**NSF N-ethylmaleimide sensitive factor, vesicle fusing ATPase in Chlorocebus sabaeus**

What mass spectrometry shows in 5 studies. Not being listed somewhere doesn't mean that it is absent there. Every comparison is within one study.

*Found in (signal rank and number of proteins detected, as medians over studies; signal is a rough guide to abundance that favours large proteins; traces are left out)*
  Vero E6 cells | #530 of 5100 (2 studies, 300 to 760)
  Vero E6 cells (Chlorocebus sabaeus with Severe acute respiratory syndrome coronavirus 2) | #560 of 4300 (4 studies, 320 to 1000)
  COS-7 cells | #1900 of 7900 (1 study)